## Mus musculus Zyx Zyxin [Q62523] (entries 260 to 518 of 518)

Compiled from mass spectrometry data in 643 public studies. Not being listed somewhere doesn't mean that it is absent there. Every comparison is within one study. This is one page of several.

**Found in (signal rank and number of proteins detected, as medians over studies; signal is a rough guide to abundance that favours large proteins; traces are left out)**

* muscle-tendon junction | #2200 of 3400 (1 study)
* Y1 cells | #2200 of 3400 (1 study)
* hypothalamus | #3200 of 6700 (4 studies, 1800 to 3600)
* Hepa 1-6 cells | #3100 of 6100 (2 studies, 2900 to 3300)
* T-cell blasts | #2600 of 4100 (1 study)
* dentate gyrus | #2800 of 4700 (1 study)
* cortex | #3300 of 6700 (1 study)
* hepatoma cells | #3800 of 8600 (1 study)
* colon epithelium (Mus musculus with Citrobacter rodentium) | #3300 of 6300 (1 study)
* cardiomyocytes | #3200 of 5800 (2 studies, 2900 to 3400)
* neural retina | #3400 of 6200 (2 studies, 2500 to 4300)
* nucleus accumbens | #3200 of 5400 (1 study)
* round spermatids | #3200 of 5200 (1 study)
* corpus callosum | #3200 of 5100 (2 studies, 2500 to 3900)
* embryonic stem cells | #3200 of 4900 (8 studies, middle half 2900 to 3500)
* intestinal epithelial cells | #3900 of 7300 (1 study)
* gastruloids | #3300 of 5000 (1 study)
* IMG microglial cells | #4100 of 7700 (2 studies, 3500 to 4800)
* spinal cord stem cell cultures | #3300 of 4900 (1 study)
* MIN6 cells | #4500 of 8300 (1 study)
* hematopoietic progenitor cells | #4200 of 6600 (1 study)
* hippocampal graft (Homo sapiens with Mus musculus) | #5200 of 7600 (1 study)
* primary neurons | #5900 of 9200 (1 study)

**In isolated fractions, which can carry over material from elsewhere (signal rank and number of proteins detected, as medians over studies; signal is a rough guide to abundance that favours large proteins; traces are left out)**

* lung, nuclear extract | #170 of 7400 (1 study)
* iKras PDAC cells, OOPS organic phase | #120 of 2600 (1 study)
* bone marrow neutrophils, neutrophil extracellular traps | #220 of 4600 (1 study)
* embryonic fibroblasts, membranes | #200 of 3700 (1 study)
* embryonic fibroblasts, cytoplasm | #150 of 2000 (1 study)
* astrocytes, culture medium | #200 of 3400 (1 study)
* iKras PDAC cells, RNA-bound proteins (OOPS interface) | #160 of 2200 (1 study)
* hepatic stellate cells, cytosol | #210 of 3100 (1 study)
* bone marrow-derived macrophages, phagosomes | #190 of 2100 (1 study)
* C2C12 cells, cytoplasm | #370 of 6900 (1 study)
* bone marrow neutrophils, neutrophil extracellular traps (Mus musculus with SFTS virus) | #300 of 4200 (1 study)
* GT1-7 cells, mitochondria | #340 of 3400 (1 study)
* Engelbreth-Holm-Swarm sarcoma, extracellular matrix | #260 of 1600 (1 study)
* lung, insoluble fraction | #300 of 2000 (1 study)
* small intestinal epithelial cells, cytosol | #480 of 4900 (1 study)
* cancer-associated fibroblasts, culture medium | #410 of 3400 (1 study)
* lung, soluble fraction | #320 of 1900 (1 study)
* brain, peptide fraction (molecular weight cut-off filtrate) | #190 of 680 (1 study)
* bone marrow, cytoplasm | #650 of 7300 (1 study)
* primary myoblasts, cytoplasm | #470 of 3800 (1 study)
* kidney, nuclear extract | #730 of 7200 (1 study)
* brain microvessels, microvascular fragments | #850 of 9100 (1 study)
* C2C12 myotubes, culture medium | #320 of 1200 (1 study)
* 9091 pancreatic cancer cells, culture medium | #530 of 2700 (1 study)
* GT1-7 cells, light organelle pellet | #600 of 3500 (1 study)
* liver, extracellular matrix | #560 of 2800 (1 study)
* RAW264.7 cells, phagosomes | #640 of 2800 (1 study)
* gonadal white adipocytes, culture medium | #1100 of 6900 (1 study)
* bone marrow-derived dendritic cells, phagosomes | #650 of 2300 (1 study)
* epiblast stem cells, chromatin | #860 of 4000 (1 study)
* bone marrow, membranes | #1400 of 8500 (1 study)
* MH-S cells, extracellular vesicles | #1000 of 4300 (1 study)
* pancreas, soluble fraction | #1100 of 4000 (1 study)
* liver, nuclear extract | #1500 of 6500 (1 study)

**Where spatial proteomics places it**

* endoplasmic reticulum (UniProt gives cytoplasm and cytoskeleton) | cortical neurons
* cytoplasm | liver

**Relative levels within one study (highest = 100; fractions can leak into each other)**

* mesangial cells 100, podocytes 17, glomerular endothelial cells 10
* skeletal muscle 100, spleen 67, lung 61, kidney 40, down to liver 28
* lung 100, spleen 15, thymus 6
* blastocyst 100, late 1-cell embryo 20, late 2-cell embryo 18, morula 16, down to MII oocytes 8
* tendon 100, skeletal muscle 31, muscle-tendon junction 29
* cultured microglia 100, microglia 37, BV-2 cells 17
* lung 100, spleen 54, large intestine 48, bone marrow 39, down to liver 13
* sciatic nerve 100, paw skin 17, dorsal root ganglion 14, dorsal spinal cord 10
* fractions of neural stem cells: cytosol 100, whole 73, nucleus 5
* fractions of 4T1 cells: small extracellular vesicles 100, large extracellular vesicles 64, 2800 g pellet 55, blebbisomes 52, down to motile vesicles 14

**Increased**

* blastocysts from C57BL/6J female x PWK/PhJ male mice, cultured in vitro from 8-cell embryos vs full-grown oocytes of C57BL/6J female mice | blastocyst vs full-grown oocyte | 85× (n=2)
* bone marrow-derived macrophages from mice | LPS (24 h) vs untreated, wild type | 2.2× (n=3)
* bone marrow-derived macrophages of C57BL/6 mice differentiated in culture with CSF1 | LPS vs untreated | 1.6× (n=3)
* conditioned medium (secretome) of cultured wild-type mouse bone marrow-derived macrophages | M1 polarisation vs M0, wild-type macrophages | 1.7× (n=4)
* bone marrow-derived macrophages from C57BL/6 mice differentiated in culture with M-CSF | PGN4.9 nanoadjuvant vs no nanoadjuvant, in IL-4-polarised macrophages | 3.6× (n=3)
* interscapular brown adipose tissue of mice | high-fat diet vs normal chow diet | 1.7× (n=4)
* C2C12 mouse myotubes | sorafenib vs DMSO | 1.6× (n=3)
* primary CD4+ T cells from mice transduced with a Foxk1 vector vs primary CD4+ T cells from mice transduced with an empty vector | FOXK1 overexpression vs empty vector, both activated with CD3/CD28 for 24 h | 1.7× (n=4)
* primary CD4+ T cells from mice transduced with a Foxk1 vector vs primary CD4+ T cells from mice transduced with an empty vector | FOXK1 overexpression vs empty vector, both activated with CD3/CD28 for 48 h | 1.6× (n=4)
* cerebellum of adult mice | insulin glargine vs vehicle, in Atm knockout | 2.3× (n=3)
* colon of adult C57BL/6 mice | DSS-induced colitis vs healthy control | 1.8× (n=2)
* distal colon of mice | treated vs untreated | 1.7× (n=8)
* mouse embryonic fibroblasts and early iPSC colonies during reprogramming with Yamanaka factors | CYLD-deficient vs wild-type, day 3 of reprogramming | 1.6× (n=3)
* mouse embryonic stem cells (E14TG2a) differentiated towards epiblast-like cells | 24 h of epiblast-like cell induction vs untreated | 4.8× (n=4)
* mouse embryonic stem cells (E14TG2a) differentiated towards epiblast-like cells | 48 h of epiblast-like cell induction vs untreated | 16× (n=4)
* mouse embryonic stem cells (E14TG2a) differentiated towards epiblast-like cells | 72 h of epiblast-like cell induction vs untreated | 68× (n=4)
* mouse E14Tg2a embryonic stem cells | serum/LIF steady state vs 2iL ground state | quantified only in SL steady state (n=3)
* mouse E14Tg2a embryonic stem cells | epiblast-like stem cells (72 h) vs 2iL ground state | quantified only in EpiLSC (n=3)
* mouse E14Tg2a embryonic stem cells | 2iL to serum/LIF for 1 day vs 2iL | quantified only in SL day 1 (n=3)
* mouse E14Tg2a embryonic stem cells | 2iL to serum/LIF for 3 days vs 2iL | quantified only in SL day 3 (n=3)
* mouse E14Tg2a embryonic stem cells | 2iL to serum/LIF for 7 days vs 2iL | quantified only in SL day 7 (n=3)
* female 1.8 XX mouse embryonic stem cells | XO vs XX wild type | 2.5× (n=6)
* epiblast-like cells differentiated for 48 h from mouse J1 embryonic stem cells vs naive mouse J1 embryonic stem cells cultured in 2i/LIF | epiblast-like cells (48 h differentiation) vs naive embryonic stem cells, both wild type | 6.8× (n=3)
* mouse embryonic stem cell-derived gastruloids | 48 h vs 0 h | 2× (n=3)
* mouse embryonic stem cell-derived gastruloids | 72 h vs 0 h | 5.5× (n=3)
* mouse embryonic stem cell-derived gastruloids | 96 h vs 0 h | 6.5× (n=3)
* mouse embryonic stem cell-derived gastruloids | 120 h vs 0 h | 5.7× (n=3)
* hearts of 26-day-old Bud23 fl/fl mice | Bud23 knockout (Mck-Cre) vs Cre-negative littermate control | 1.7× (n=3)
* conditioned medium (secretome) of cultured wild-type mouse hepatocytes | TGFB1 vs untreated, in wild-type hepatocytes | 1.6× (n=4)
* neutrophils differentiated from mouse Hoxb8 cells for 4 days vs mouse Hoxb8 cell-derived progenitors, before differentiation | day 4 neutrophils vs day 0 progenitors, control cells | 3.5× (n=3)
* immortalized adult-derived mouse microglial (IMG) cells | LPS (24 h) vs untreated, in wild type cells | 2.3× (n=3)
* immortalized adult-derived mouse microglial (IMG) cells | LPS (24 h) vs untreated, in Kdm5b knockout cells | 3× (n=3)
* immortalized bone-marrow-derived macrophages from mice | Pam3CSK4 (100 ng/mL, 6 h) vs untreated | 1.8× (n=3)
* immortalized bone-marrow-derived macrophages from mice | transfected Kdo2-lipid A (1 ng/mL, 24 h) vs untreated | 1.5× (n=3)
* immortalized bone-marrow-derived macrophages from mice | Pam3CSK4 priming then transfected lipid IVa vs untreated | 1.6× (n=3)
* kidney of adult mice | unilateral ureteral obstruction vs sham operation | 1.6× (n=5)
* kidney of 21-month-old male C57BL/6J mice | young plasma sEV injection vs PBS injection | 2.2× (n=4)
* Slc33a1 knockout KPK mouse lung cancer cells | Slc33a1 knockout with empty vector vs Slc33a1 cDNA add-back | 1.5× (n=3)
* leukemia stem cell-enriched GFP+Kit+ bone marrow cells from mice transplanted with LSK cells transduced with an oncogene | AML1-ETO-driven vs MLL-AF9-driven leukemia | 1.8× (n=4)
* liver of male C57BL/6 mice | CCl4 vs olive oil control | 1.4× (n=3)
* liver of mice | advanced NASH (fibrotic) vs normal | 2× (n=8)
* liver of Ldlr-deficient mice | high-fat diet vs regular chow diet, 6 months | 2.2× (n=6)
* cytoplasmic fraction of livers from 3-month-old C57BL/6 mice | hepatocyte-specific Atg7 knockout vs control | 2.2×
* liver of adult male mice | fast food-mimicking diet vs low-fat diet, both at 22 °C for 24 weeks | 1.6× (n=6)
* mouse lung tumor-derived cells expressing Eml4-Alk variant 1 | brigatinib vs DMSO | 5× (n=4)
* mouse lung tumor-derived cells expressing Eml4-Alk variant 1 | lorlatinib vs DMSO | 4.1× (n=4)
* mouse lung tumor-derived cells expressing Eml4-Alk variant 3 | lorlatinib vs DMSO | 4.9× (n=4)
* mouse macrophages in culture | Neisseria OMVs (50 µg/mL, 24 h) vs PBS | 1.6× (n=3)
* macrophages differentiated in culture from mouse Hoxb8 progenitors with M-CSF | LPS (100 ng/ml, 24 h) vs untrained | 1.8× (n=4)
* macrophages differentiated in culture from mouse Hoxb8 progenitors with M-CSF | poly(I:C) (10 µg/ml, 24 h) vs untrained | 1.9× (n=4)
* mouse MBEC4 brain microvascular endothelial cells | low arginine vs normal arginine medium, both with DMSO | 2× (n=3)
* mouse MBEC4 brain microvascular endothelial cells | low arginine vs normal arginine medium, both with GCN2iB | 2× (n=3)
* purified monocytic myeloid-derived suppressor cells differentiated ex vivo from bone marrow of C57BL/6 mice vs ex vivo differentiated bone marrow-derived myeloid cells of C57BL/6 mice cultured in B16F0-MCSF conditioned medium | monocytic MDSC vs TAM | 6× (n=3)
* mouse NIH-3T3 fibroblasts | valinomycin vs vehicle | 4.1× (n=3)
* pancreas of mice | cerulein-induced acute pancreatitis vs sham | 3.6× (n=6)
* phagosomes isolated from RAW264.7 mouse macrophages | IFN-γ activation vs resting | 5.9× (n=3)
* RAW264.7-Dox-Cas9 mouse macrophage cells with Cas9 induced by doxycycline | LPS vs untreated, in ROSA control knockout cells | 1.5× (n=3)
* sciatic nerve of C57BL/6J mice | 14-week-old vs 4-week-old females | 2.2× (n=3)
* superior mesenteric artery of 14-week-old mice | smooth muscle-specific LRP1 knockout vs wild type | 1.8× (n=4)
* in vitro polarised CD4+ T cells from spleen and lymph nodes of mice | HDAC1 knockout vs wild type, under classical Th2 polarisation | 1.5× (n=4)
* in vitro polarised CD4+ T cells from spleen and lymph nodes of mice | HDAC1 knockout vs wild type, under pathogenic Th2 polarisation | 1.5× (n=3)
* triceps muscle of mice | exercise training vs sedentary | 1.8× (n=5)

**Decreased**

* secreted proteins in concentrated culture supernatant of mouse 9091 pancreatic cancer cells | trametinib plus nintedanib (3 days) vs untreated | 1.6× (n=3)
* aorta arch of adult male Ldlr-/- mice | high-fat diet vs normal chow diet | 1.9× (n=5)
* aorta segments of adult male Apoe-/- mice | angiotensin II infusion vs saline | 3.2× (n=48)
* aorta segments of adult male Ldlr-/- mice | angiotensin II infusion vs saline | 2.4× (n=48)
* aorta of Ldlr-deficient mice | high-fat diet vs regular chow diet, 6 months | 3.1× (n=4)
* aortic arch of 10-week-old mice (formalin-fixed, paraffin-embedded) | LmnaG609G/G609G progeria (Mmp13+/+) vs wild type | 1.7× (n=5)
* primary B cells from mouse lymph nodes, activated in culture | LPS + IL-4 stimulation vs naive | 1.8× (n=3)
* primary B cells from mouse lymph nodes | activated vs naive | 1.6× (n=3)
* CD19+ B cells sorted from lymph nodes of adult C57BL/6 mice | LPS and IL-4 (24 h) vs naive | 2.3× (n=3)
* splenic CD23+ B cells from mice, purified and stimulated in vitro | TLR9 ligand added vs none, in wild-type B cells stimulated with anti-IgM and anti-CD40 | 2.1× (n=4)
* splenic CD23+ B cells from mice, purified and stimulated in vitro | TLR9 ligand added vs none, in Rock1 knockout B cells stimulated with anti-IgM and anti-CD40 | 2.3× (n=4)
* B cells purified from lymph nodes of adult C57BL/6 mice | anti-CD40 + IL-4 (40 h) vs naive | 2× (n=3)
* B cells purified from lymph nodes of adult C57BL/6 mice | anti-IgM (40 h) vs naive | 1.8× (n=3)
* B cells purified from lymph nodes of adult C57BL/6 mice | anti-IgM + anti-CD40 (40 h) vs naive | 2.3× (n=3)
* B cells purified from lymph nodes of adult C57BL/6 mice | anti-IgM + IL-4 (40 h) vs naive | 1.5× (n=3)
* single pre-implantation mouse embryos | FOXO inhibitor vs none, both under mTOR inhibitor for 2 days | 1.8× (n=5)
* membrane fraction of bone marrow cells from INR leukemic mice cultured ex vivo | methyl beta-cyclodextrin (6 h) vs vehicle | 2.9× (n=3)
* membrane fraction of bone marrow cells from INR leukemic mice cultured ex vivo | methyl beta-cyclodextrin (24 h) vs vehicle | 1.7× (n=3)
* CD8+ T cells from mouse spleen expanded ex vivo | CpG ODN 1668 vs vehicle control | 1.5× (n=5)
* CD8+ T cells from wild-type mice | CD3/CD28 stimulation for 48 h vs not stimulated, Foxk1 knockout | 2.1× (n=4)
* cochleae of male BALB/c mice vs cochleae of adult male BALB/c mice | neonatal vs normal-hearing adult | 2× (n=3)
* EpCAM+ colonic epithelial cells sorted from distal colon of C57BL/6 mice | wild-type C. rodentium-attached cells (6 dpi) vs uninfected | 1.4× (n=3)
* EpCAM+ colonic epithelial cells sorted from distal colon of C57BL/6 mice | CRM12 C. rodentium-attached cells (6 dpi) vs uninfected | 1.7× (n=3)
* cultured mouse cells with wild-type ZNG1 | Beng50 vs untreated, wild-type cells | 1.6× (n=4)
* cultured dorsal root ganglion explants of adult wild-type mice | oxaliplatin (50 uM, 48 h) vs vehicle | 1.7× (n=4)
* mouse embryonic fibroblasts and early iPSC colonies during reprogramming with Yamanaka factors | day 3 vs day 0 of reprogramming, wild-type | 3.1× (n=3)
* immortalized mouse embryonic fibroblasts | Lonp1 siRNA knockdown (48 h) vs non-targeting siRNA | 2.2× (n=3)
* immortalized mouse embryonic fibroblasts | Clpp knockout plus Lonp1 knockdown vs control | 1.9× (n=3)
* immortalized mouse embryonic fibroblasts | Lonp1 siRNA knockdown vs non-targeting siRNA, both in Clpp knockout cells | 1.9× (n=3)
* 46C mouse embryonic stem cells | 2i + LIF medium vs serum + LIF medium | 1.5× (n=2)
* femoral diaphysis of C57BL/6J mice flown on the International Space Station | microgravity vs artificial 1 g, both during spaceflight | 2× (n=5)
* RNA-crosslinked protein interface fraction (OOPS) of mouse iKras pancreatic ductal adenocarcinoma cells | Kras G12D induction (doxycycline 24 h) vs uninduced | 2.3× (n=6)
* mini-gut organoids grown from mouse Lgr5+ intestinal stem cells in Matrigel | differentiated enterocyte-like state (Wnt inhibition with IWP-2) vs crypt-like state (Wnt stimulation with CHIR99021) | 2× (n=3)
* mini-gut organoids grown in Matrigel from mouse Lgr5+ intestinal stem cells | differentiated (Wnt inhibition, IWP-2) vs crypt-like (Wnt stimulation, CHIR99021) | 2.1× (n=3)
* Lin-negative leukemia stem cells sorted from spleens of leukemic mice | Slc6a6 (TauT) knockout vs wild type | 1.7× (n=5)
* liver of male C57BL/6 mice | NPLC0393 vs no NPLC0393, both with CCl4 | 1.3× (n=3)
* lung tissue of mice | bleomycin-induced fibrosis at day 28 vs healthy day 0 | 2.2× (n=4)
* lung tissue of mice | bleomycin vs saline, in Vcan heterozygous mice | 1.7× (n=3)
* mouse embryonic fibroblast (MEF) cells | osmotic stress (sucrose 450 mosm/L, 24 h) vs control medium, both mock transfected | 2.8× (n=5)
* mouse embryonic fibroblast (MEF) cells | osmotic stress (sucrose 450 mosm/L, 24 h) vs control medium, both Bpgm knockdown | 3× (n=5)
* CD11b-positive microglia isolated from cerebrum of mice | APP NL-G-F knock-in vs wild type, 12 months old | 1.6× (n=3)
* naive CD4+ T cells purified from spleens of mice | 24 h activation with anti-CD3/CD28 vs resting, young mice | 1.5× (n=3)
* neocortex lysate of CD-1 mice | E15.5 vs E14 | 2× (n=3)
* NIH3T3 mouse fibroblast stable clones expressing human Erk1 | Erk1 R84S vs wild-type Erk1, day 3 | 1.6× (n=3)
* NIH3T3 mouse fibroblast stable clones expressing human Erk1 | Erk1 R84H vs wild-type Erk1, day 3 | 1.5× (n=3)
* primary hepatocytes isolated from liver of adult male C57BL/6NTac mice and 2D-cultured vs liver of adult male C57BL/6NTac mice | 24 h 2D culture of primary hepatocytes vs whole liver | 2.2× (n=8)
* YFP-high sorted Purkinje neurons of mice | Mfn2 knockout vs control, at 8 weeks | 1.6× (n=3)
* sorted male germ cells from mouse testis | zygotene vs leptotene spermatocytes | 2.4× (n=3)
* sorted male germ cells from mouse testis | early diplotene vs late pachytene spermatocytes | 2.4× (n=3)
* in vitro cultured undifferentiated spermatogonia from mouse testis | retinoic acid (36 h) vs untreated | 1.3× (n=3)

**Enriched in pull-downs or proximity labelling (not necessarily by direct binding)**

* streptavidin pull-downs of biotinylated proteins from cortex of adult mice with astrocyte-specific AAV expression | astrocyte TurboID pull-down vs tdTomato control pull-down, both PBS-injected | 3× (n=3)
* streptavidin pull-downs of biotinylated proteins from cortex of adult mice with astrocyte-specific AAV expression | astrocyte TurboID pull-down vs tdTomato control pull-down, both LPS-injected | 4.3× (n=3)
* GST-VASP-EVH1 pull-downs from lysates of immature bone marrow-derived dendritic cells (GM-CSF differentiated) of mice | GST-VASP-EVH1 pull-down without inhibitor vs with EVH1 inhibitor ProM | 8.7× (n=2)
* streptavidin pull-downs from brainstem of adult mice | TH-Cre;Rosa26-TurboID biotinylated-protein pull-down vs wild-type without TurboID | 2.3× (n=3)
* BiCAP GFP-trap pull-downs of FAM134B1-Venus fragment complexes from C2C12 myotubes | doxycycline-induced V2 complementation vs no doxycycline | 2.1× (n=4)
* biotin-labeled proteins enriched from mouse cerebellum after in vivo photo-proximity labeling with GRID2 nanobody Nb381-DBF and labeling reagent 1 | light irradiation (50 mA) vs no light | 2.4× (n=2)
* anti-GR ChIP pull-downs from mouse embryonic fibroblasts | anti-GR pull-down vs IgG pull-down, in wild-type cells | 3.3× (n=3)
* anti-HDAC6 pull-downs from mouse fibroblast cells | HDAC6 pull-down in wild-type vs HDAC6 knockout cells, both treated with cytochalasin D | 9.5× (n=3)
* streptavidin pull-downs of TurboID-biotinylated proteins from hippocampus-cortex of adult C57BL/6J mice expressing TurboID in neurons after 5 days of biotin in drinking water | BIN1 isoform 1-TurboID vs cytosolic TurboID proximity labeling | 2.3× (n=9)
* streptavidin pull-downs of biotinylated proteins from mouse im-PSC-C2 pancreatic fibroblasts | BirA*-FAK proximity labelling vs BirA* control | 2.2× (n=3)
* streptavidin pull-downs of biotinylated proteins from mouse im-PSC-C2 pancreatic fibroblasts | BirA*-ILK proximity labelling vs BirA* control | 4.7× (n=3)
* streptavidin pull-downs of biotinylated proteins from mouse im-PSC-C2 pancreatic fibroblasts | BirA*-LPP proximity labelling vs BirA* alone | 8.9× (n=3)
* streptavidin pull-downs of biotinylated proteins from mouse im-PSC-C2 pancreatic fibroblasts | BirA*-PDLIM5 proximity labelling vs BirA* control | 6.9× (n=3); this study has 5 more such comparisons

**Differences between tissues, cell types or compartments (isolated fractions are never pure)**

* extracellular vesicles from mouse 4T1 breast cancer cells | MoVes vs small EVs | 6.1× lower (n=3)
* extracellular vesicles from mouse 4T1 breast cancer cells | MoVes vs large EVs | 5× lower (n=3)
* Mus musculus bone marrow monocytes | CD11b-high vs CD11b-low precursors, both from control mice | 1.5× higher (n=4)
* Mus musculus | isolated brain endothelial cells vs full brain tissue | 3.1× higher (n=4)
* Salmonella-infected cecal mucosa of adult C57BL/6 mice, laser-capture microdissected, day 3 after infection | FnBPA5-positive vs FnBPA5-negative regions | 2.2× higher (n=4)
* FACS-sorted cells from mouse embryonic stem cell-derived gastruloids | BFP-positive vs reporter-negative cells | 3.1× lower (n=3)
* FACS-sorted cells from mouse embryonic stem cell-derived gastruloids | RFP-positive vs reporter-negative cells | 2× lower (n=3)
* Mus musculus | heart vs skeletal muscle | 3× lower (n=4)
* Mus musculus | kidney vs brain | 1.7× higher (n=2)
* Mus musculus nuclear extract | kidney vs liver, ZT4 | 2.7× higher (n=3)
* Mus musculus nuclear extract | kidney vs liver, ZT7 | 3× higher (n=3)
* Mus musculus | abscess vs cortex, 4 days post infection | 3.1× higher (n=3)
* Mus musculus | liver vs brain | 1.4× higher (n=2)
* Mus musculus | lung vs kidney | quantified only in lung (n=3)
* Mus musculus nuclear extract | lung vs liver, ZT7 | 12× higher (n=3)
* Mus musculus nuclear extract | lung vs liver, ZT10 | 14× higher (n=3)
* Mus musculus | mesangial cells vs endothelial cells | 7.5× higher (n=5)
* mouse neural stem cells | nucleus vs whole cell input | 12× lower (n=4)
* mouse neural stem cells | nucleus vs cytosol | 18× lower (n=4)
* Mus musculus | preCFU-E vs preMegE, both wild type | 5.4× lower (n=3)
* Mus musculus | epithelial cell-enriched fraction vs whole jejunum tissue | 2.4× lower (n=9)
* Mus musculus T-cell blasts | TIS vs parental cell lysate | 3× higher (n=3)
* Mus musculus T-cell blasts | TIS vs parental cell lysate | 6.7× higher (n=3)
* Mus musculus T-cell blasts | exosomes vs parental cell lysate | 4.4× lower (n=3)
* soleus muscle of mice, dissected into parts | tendon vs central muscle | 2.9× higher (n=4)
* soleus muscle of mice, dissected into parts | tendon vs muscle-tendon junction | 3.1× higher (n=4)
* Mus musculus | thymus vs spleen | 2.9× lower (n=3)

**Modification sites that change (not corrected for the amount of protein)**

* S144 phosphorylation (Q62523): mouse Ba/F3 cells expressing FLT3-ITD with the insertion in the juxtamembrane domain | quizartinib (24 h) vs untreated | 3.3× lower (n=4)
* S144 phosphorylation (Q62523): ULK1/ULK2 double knockout mouse embryonic fibroblasts | HBSS starvation (1 h) vs fed DMEM, in ULK1-re-expressing cells | 1.5× lower (n=5)
* S248 phosphorylation (Q62523): mouse Ba/F3 pro-B cells expressing JAK2 | ruxolitinib and EPO vs EPO alone, wild-type JAK2 | 1.8× lower (n=4)
* S272 phosphorylation (Q62523): mouse 3T3-L1 adipocytes differentiated in culture | insulin (100 nM, 10 min) vs no insulin, in dexamethasone-treated cells | 1.8× higher (n=4)
* S272 phosphorylation (Q62523): mouse 3T3-L1 adipocytes differentiated in culture | insulin (100 nM, 10 min) vs no insulin, in MPQ-treated cells | 1.6× higher (n=4)
* S272 phosphorylation (Q62523): mouse 3T3-L1 adipocytes differentiated in culture | TNF vs untreated, both insulin-stimulated | 2.3× higher (n=4)
* S272 phosphorylation (Q62523): mouse 3T3-L1 adipocytes differentiated in culture | TNF vs untreated, both unstimulated | 2.6× higher (n=4)
* S272 phosphorylation (Q62523): mouse Ba/F3 pro-B cells expressing JAK2 | JAK2 V617F vs wild-type JAK2, both untreated | 2.6× higher (n=4)
* S272 phosphorylation (Q62523): mouse Ba/F3 pro-B cells expressing JAK2 V617F | Ybx1 shRNA knockdown vs non-targeting shRNA | 1.5× higher (n=4)
* S272 phosphorylation (Q62523): mouse embryonic stem cells (E14TG2a) differentiated towards epiblast-like cells | 72 h of epiblast-like cell induction vs untreated | quantified only in 72 h (n=4)
* S272 phosphorylation (Q62523): mouse NIH3T3 cell clones stably expressing human Erk1 | day 3 vs day 1 after plating, Erk1 R84H | 3.5× lower (n=3)
* S272 phosphorylation (Q62523): mouse NMuMG mammary epithelial cells stably expressing the indicated construct | Fgfr2 lacking exon 18 overexpression vs GFP | quantified only in Fgfr2-dE18 (n=4)
* S300 phosphorylation (Q62523): mouse 3T3-L1 adipocytes differentiated in culture | insulin (100 nM, 10 min) vs no insulin, in MPQ-treated cells | 1.9× higher (n=4)
* S300 phosphorylation (Q62523): mouse 3T3-L1 adipocytes differentiated in culture | TNF vs untreated, both insulin-stimulated | 2.7× higher (n=4)
* S300 phosphorylation (Q62523): quiescent primary lung fibroblasts from mice, grown to confluence in culture | 32 °C vs 37 °C, both in 350 mOsm/l medium | 1.9× higher (n=2)
* S336 phosphorylation (Q62523): 3T3-L1 adipocytes differentiated in culture from fibroblasts | BCNU and auranofin (2 h) vs untreated, both without insulin | 1.9× higher (n=4)
* S336 phosphorylation (Q62523): 3T3-L1 adipocytes differentiated in culture from fibroblasts | BCNU and auranofin (2 h) vs untreated, both stimulated with insulin | 2.2× higher (n=4)
* S336 phosphorylation (Q62523): 3T3-L1 adipocytes differentiated in culture from fibroblasts | insulin stimulation vs no insulin, both untreated | 1.9× higher (n=4)
* S336 phosphorylation (Q62523): mouse 3T3-L1 adipocytes differentiated in culture | insulin (100 nM, 10 min) vs no insulin, in control cells | 1.7× higher (n=6)
* S336 phosphorylation (Q62523): mouse 3T3-L1 adipocytes differentiated in culture | insulin (100 nM, 10 min) vs no insulin, in dexamethasone-treated cells | 2.8× higher (n=4)
* S336 phosphorylation (Q62523): mouse 3T3-L1 adipocytes differentiated in culture | insulin (100 nM, 10 min) vs no insulin, in MPQ-treated cells | 2.1× higher (n=4)
* S336 phosphorylation (Q62523): mouse 3T3-L1 adipocytes differentiated in culture | insulin (100 nM, 10 min) vs no insulin, in antimycin A-treated cells | 1.6× higher (n=4); this study has 2 more such comparisons
* S336 phosphorylation (Q62523): mouse Ba/F3 pro-B cells expressing JAK2 | JAK2 V617F vs wild-type JAK2, both untreated | 2.5× higher (n=4)
* S336 phosphorylation (Q62523): mouse Ba/F3 pro-B cells expressing JAK2 | EPO vs untreated, wild-type JAK2 | 2.6× higher (n=4)
* S336 phosphorylation (Q62523): mouse Ba/F3 pro-B cells expressing JAK2 | ruxolitinib and EPO vs EPO alone, wild-type JAK2 | 2.6× lower (n=4)
* S336 phosphorylation (Q62523): mouse Ba/F3 pro-B cells expressing JAK2 V617F | MEK inhibitor vs DMSO | 2× lower (n=4)
* S336 phosphorylation (Q62523): mouse Ba/F3 cells expressing FLT3-ITD with the insertion in the juxtamembrane domain | quizartinib (24 h) vs untreated | 2.7× lower (n=4)
* S336 phosphorylation (Q62523): mouse Ba/F3 cells expressing FLT3-ITD with the insertion in the tyrosine kinase domain | quizartinib (24 h) vs untreated | 2.7× lower (n=4)
* S336 phosphorylation (Q62523): ULK1/ULK2 double knockout mouse embryonic fibroblasts | HBSS starvation (1 h) vs fed DMEM, in ULK1-re-expressing cells | 1.7× lower (n=5)
* S336 phosphorylation (Q62523): mouse embryonic stem cells (E14TG2a) differentiated towards epiblast-like cells | 30 min of epiblast-like cell induction vs untreated | 4× higher (n=4)
* S336 phosphorylation (Q62523): mouse embryonic stem cells (E14TG2a) differentiated towards epiblast-like cells | 1 h of epiblast-like cell induction vs untreated | 4× higher (n=4)
* S336 phosphorylation (Q62523): mouse embryonic stem cells (E14TG2a) differentiated towards epiblast-like cells | 24 h of epiblast-like cell induction vs untreated | 4× higher (n=4)
* S336 phosphorylation (Q62523): mouse embryonic stem cells (E14TG2a) differentiated towards epiblast-like cells | 72 h of epiblast-like cell induction vs untreated | 21× higher (n=4)
* S336 phosphorylation (Q62523): cultured hippocampal neurons from mouse embryos (DIV21) | high KCl (56 mM, 5 min) vs low KCl (5.6 mM, 5 min) | 1.9× lower (n=4)
* S336 phosphorylation (Q62523): mouse mammary tumour cells with a conditional p38a (Mapk14) allele, SILAC-labelled cultures, phosphopeptide-enriched | p38a deletion (4-hydroxytamoxifen) vs ethanol vehicle | 1.8× higher (n=7)
* S336 phosphorylation (Q62523): mouse NIH3T3 cell clones stably expressing human Erk1 | day 3 vs day 1 after plating, Erk1 R84H | 1.8× lower (n=3)
* S336 phosphorylation (Q62523): mouse NIH3T3 cell clones stably expressing human Erk1 | BVD-523 vs no inhibitor, wild-type Erk1, day 3 | 2.5× lower (n=3)
* S336 phosphorylation (Q62523): mouse NMuMG mammary epithelial cells stably expressing the indicated construct | Fgfr2 lacking exon 18 overexpression vs GFP | 2.1× higher (n=4)